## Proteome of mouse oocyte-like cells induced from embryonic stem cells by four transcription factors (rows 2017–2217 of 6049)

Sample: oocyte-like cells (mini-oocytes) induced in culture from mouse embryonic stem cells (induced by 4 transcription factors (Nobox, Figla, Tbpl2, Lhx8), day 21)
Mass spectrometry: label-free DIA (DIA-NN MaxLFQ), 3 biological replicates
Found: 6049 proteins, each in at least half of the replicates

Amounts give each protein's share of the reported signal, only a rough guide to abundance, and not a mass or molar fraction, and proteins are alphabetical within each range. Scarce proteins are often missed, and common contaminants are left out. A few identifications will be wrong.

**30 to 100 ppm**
ATP-binding cassette sub-family A member 2 (Abca2); Acetyl-CoA carboxylase 2 (Acacb); Disintegrin and metalloproteinase domain-containing protein 10 (Adam10); Acylglycerol kinase, mitochondrial (Agk); 1-acyl-sn-glycerol-3-phosphate acyltransferase gamma (Agpat3); 1-acyl-sn-glycerol-3-phosphate acyltransferase epsilon (Agpat5); Alkyldihydroxyacetonephosphate synthase, peroxisomal (Agps); Putative adenosylhomocysteinase 3 (Ahcyl2); Aminoacyl tRNA synthase complex-interacting multifunctional protein 2 (Aimp2); A kinase anchor protein 11 (Akap11); A-kinase anchor protein 8 (Akap8); Cytosolic 10-formyltetrahydrofolate dehydrogenase (Aldh1l1); AP-3 complex subunit beta (Ap3b2); DNA repair nuclease/redox regulator APEX1 (Apex1); Brefeldin A-inhibited guanine nucleotide-exchange protein 3 (Arfgef3); Rho GTPase-activating protein 17 (Arhgap17); AT-rich interactive domain-containing protein 1A (Arid1a); Adipocyte-related X-chromosome expressed sequence 1 (Arxes1/Arxes2); Arf-GAP with SH3 domain, ANK repeat and PH domain-containing protein 2 (Asap2); Phospholipid-transporting ATPase (Atp11c); Sodium/potassium-transporting ATPase subunit beta-3 (Atp1b3); ATP synthase mitochondrial F1 complex assembly factor 1 (Atpaf1); ATR-interacting protein (Atrip); Bridging integrator 2 (Bin2).
Vesicle transport protein SEC20 (Bnip1); BolA-like protein 1 (Bola1); BRO1 domain-containing protein BROX (Brox); Cell adhesion molecule 1 (Cadm1); Calbindin (Calb1); Coiled-coil domain-containing protein 127 (Ccdc127); Serine/threonine-protein kinase MRCK beta (Cdc42bpb); CDK5 regulatory subunit-associated protein 3 (Cdk5rap3); Centrosomal protein of 97 kDa (Cep97); Cell proliferation regulating inhibitor of protein phosphatase 2A (Cip2a); Cytoskeleton-associated protein 4 (Ckap4); Chloride intracellular channel protein 6 (Clic6); Cap-specific mRNA (nucleoside-2'-O-)-methyltransferase 1 (Cmtr1); Cytochrome c oxidase assembly factor 7 (Coa7); Conserved oligomeric Golgi complex subunit 2 (Cog2); Ubiquinone biosynthesis protein COQ4 homolog, mitochondrial (Coq4); Coronin-1C (Coro1c); Coronin-7 (Coro7); Ketimine reductase mu-crystallin (Crym); Casein kinase I isoform epsilon (Csnk1e); Cathepsin B (Ctsb); Cytochrome P450 20A1 (Cyp20a1); Drebrin-like protein (Dbnl); DDB1- and CUL4-associated factor 1 (Dcaf1).
Probable ATP-dependent RNA helicase DDX20 (Ddx20); Dihydrofolate reductase (Dhfr); 2-oxoadipate dehydrogenase complex component E1 (Dhtkd1); Endoribonuclease Dicer (Dicer1); H/ACA ribonucleoprotein complex subunit DKC1 (Dkc1); DnaJ homolog subfamily C member 15 (Dnajc15); Developmentally-regulated GTP-binding protein 2 (Drg2); Desmoplakin (Dsp); Dysbindin (Dtnbp1); alpha-1,2-Mannosidase (Edem3); Translation initiation factor eIF2B subunit epsilon (Eif2b5); Eukaryotic translation initiation factor 3 subunit F (Eif3f); Eukaryotic translation initiation factor 5B (Eif5b); Engulfment and cell motility protein 2 (Elmo2); Echinoderm microtubule-associated protein-like 2 (Eml2); Epsin-1 (Epn1); Endoplasmic reticulum lectin 1 (Erlec1); Exocyst complex component 4 (Exoc4); Exosome complex component RRP41 (Exosc4); Protein FAM177A1 (Fam177a1); Protein FAM50A (Fam50a); Fanconi anemia group I protein homolog (Fanci); rRNA 2'-O-methyltransferase fibrillarin (Fbl); F-box only protein 9 (Fbxo9).
Polyphosphoinositide phosphatase (Fig4); Large ribosomal subunit protein mL64 (Gadd45gip1); Elongation factor G, mitochondrial (Gfm1); GRB10-interacting GYF protein 1 (Gigyf1); GRB10-interacting GYF protein 2 (Gigyf2); G kinase-anchoring protein 1 (Gkap1); Mannose-1-phosphate guanylyltransferase regulatory subunit alpha (Gmppa); Guanine nucleotide-binding protein G(q) subunit alpha (Gnaq); Guanine nucleotide-binding protein-like 3 (Gnl3); RAB6-interacting golgin (Gorab); Glycogen synthase kinase-3 alpha (Gsk3a); Glutathione S-transferase Mu 1 (Gstm1); tRNA-queuosine alpha-mannosyltransferase (Gtdc1); Histone H1.5 (H1-5); Heme oxygenase 1 (Hmox1); Heterogeneous nuclear ribonucleoprotein A0 (Hnrnpa0); Heat shock factor-binding protein 1 (Hsbp1); Inositol polyphosphate-4-phosphatase type I A (Inpp4a); Integrator complex subunit 1 (Ints1); IQ motif and SEC7 domain-containing protein 1 (Iqsec1); Kelch repeat and BTB domain-containing protein 8 (Kbtbd8); Laminin subunit gamma-1 (Lamc1); Leucine--tRNA ligase, cytoplasmic (Lars1); L-lactate dehydrogenase A chain (Ldha).
Leucine-rich repeat flightless-interacting protein 1 (Lrrfip1); Protein LTV1 homolog (Ltv1); Luc7-like protein 3 (Luc7l3); Microtubule-associated protein 1B (Map1b); C-Jun-amino-terminal kinase-interacting protein 3 (Mapk8ip3); E3 ubiquitin-protein ligase MIB1 (Mib1); MOB kinase activator 2 (Mob2); Large ribosomal subunit protein uL4m (Mrpl4); Large ribosomal subunit protein mL45 (Mrpl45); Large ribosomal subunit protein uL29m (Mrpl47); Small ribosomal subunit protein mS40 (Mrps18b); Small ribosomal subunit protein mS33 (Mrps33); Phosphatidylinositol-3-phosphate phosphatase MTMR7 (Mtmr7); Myeloid-derived growth factor (Mydgf); MYG1 exonuclease (Myg1); Unconventional myosin-Ib (Myo1b); Unconventional myosin-Ie (Myo1e); Gamma-soluble NSF attachment protein (Napg); Arginine-hydroxylase NDUFAF5, mitochondrial (Ndufaf5); NADH dehydrogenase [ubiquinone] iron-sulfur protein 6, mitochondrial (Ndufs6); Adaptin ear-binding coat-associated protein 1 (Necap1); NHL repeat-containing protein 3 (Nhlrc3); Protein NipSnap homolog 1 (Nipsnap1); Protein NipSnap homolog 2 (Nipsnap2).
N-terminal Xaa-Pro-Lys N-methyltransferase 1 (Ntmt1); Iron-sulfur cluster transfer protein NUBPL (Nubpl); U8 snoRNA-decapping enzyme (Nudt16); Nucleoporin 205 (Nup205); Nuclear pore membrane glycoprotein 210 (Nup210); Nucleoporin p58/p45 (Nup58); Nuclear pore complex protein Nup98-Nup96 (Nup98); OCIA domain-containing protein 1 (Ociad1); UDP-N-acetylglucosamine--peptide N-acetylglucosaminyltransferase 110 kDa subunit (Ogt); Oxidoreductase NAD-binding domain-containing protein 1 (Oxnad1); Presenilin-associated rhomboid-like protein, mitochondrial (Parl); [Pyruvate dehydrogenase (acetyl-transferring)] kinase isozyme 2, mitochondrial (Pdk2); Peroxisomal ATPase PEX1 (Pex1); Peroxisomal ATPase PEX6 (Pex6); Piwi-like protein 2 (Piwil2); Polymerase delta-interacting protein 2 (Poldip2); DNA-directed RNA polymerase II subunit GRINL1A (Polr2m); Inositol hexakisphosphate and diphosphoinositol-pentakisphosphate kinase 2 (Ppip5k2); Protein phosphatase 1A (Ppm1a); Neurabin-2 (Ppp1r9b); Protein kinase C delta type (Prkcd); DNA-dependent protein kinase catalytic subunit (Prkdc); Prostamide/prostaglandin F synthase (Prxl2b); 26S proteasome non-ATPase regulatory subunit 10 (Psmd10).
Proteasome activator complex subunit 1 (Psme3); Polypyrimidine tract-binding protein 1 (Ptbp1); Pentatricopeptide repeat-containing protein 1, mitochondrial (Ptcd1); Uncharacterized protein C1orf50 homolog (Q5EBG8); Glutamyl-tRNA(Gln) amidotransferase subunit A, mitochondrial (Qrsl1); R3H domain-containing protein 2 (R3hdm2); Geranylgeranyl transferase type-2 subunit beta (Rabggtb); RNA-binding protein 26 (Rbm26); Regulator of chromosome condensation (Rcc1); Retinol dehydrogenase 10 (Rdh10); Receptor-interacting serine/threonine-protein kinase 4 (Ripk4); Ribosomal protein S6 kinase (Rps6ka1); Ribosomal protein S6 kinase beta-2 (Rps6kb2); Scaffold attachment factor B2 (Safb2); S phase cyclin A-associated protein in the ER (Scaper); Signal peptidase complex catalytic subunit SEC11C (Sec11c); SEC23-interacting protein (Sec23ip); Protein adenylyltransferase SelO, mitochondrial (Selenoo); Splicing factor 3A subunit 2 (Sf3a2); Splicing factor, proline- and glutamine-rich (Sfpq); SH2 domain-containing protein 3C (Sh2d3c); Electrogenic aspartate/glutamate antiporter SLC25A13, mitochondrial (Slc25a13); Sarcolemmal membrane-associated protein (Slmap); SAFB-like transcription modulator (Sltm).
SWI/SNF-related matrix-associated actin-dependent regulator of chromatin subfamily D member 1 (Smarcd1); Structural maintenance of chromosomes flexible hinge domain-containing protein 1 (Smchd1); Sphingomyelin phosphodiesterase 4 (Smpd4); Spermine synthase (Sms); WD40 repeat-containing protein SMU1 (Smu1); Son DNA binding protein (Son); Sorbin and SH3 domain-containing protein 2 (Sorbs2); Sortilin-related receptor (Sorl1); Spastin (Spast); Signal recognition particle 14 kDa protein (Srp14); Serine/threonine-protein kinase 3 (Stk3); Translational activator of cytochrome c oxidase 1 (Taco1); TBC1 domain family member 1 (Tbc1d1); THUMP domain-containing protein 1 (Thumpd1); Mitochondrial import inner membrane translocase subunit Tim8 B (Timm8b); Talin-1 (Tln1); Toll-interacting protein (Tollip); Mitochondrial import receptor subunit TOM70 (Tomm70); Torsin-1A (Tor1a); Trafficking protein particle complex subunit 3 (Trappc3); Transformation/transcription domain-associated protein (Trrap); Gamma-taxilin (Txlng); Uveal autoantigen with coiled-coil domains and ankyrin repeats (Uaca); Ubiquitin-protein ligase E3A (Ube3a).
Ubiquitin conjugation factor E4 B (Ube4b); E3 ubiquitin-protein ligase UBR2 (Ubr2); UBX domain-containing protein 4 (Ubxn4); Ufm1-specific protease 2 (Ufsp2); RING finger protein unkempt homolog (Unk); Ubiquitin carboxyl-terminal hydrolase 10 (Usp10); UDP-glucuronic acid decarboxylase 1 (Uxs1); Vacuolar protein sorting-associated protein 11 homolog (Vps11); Serine/threonine-protein kinase VRK2 (Vrk2).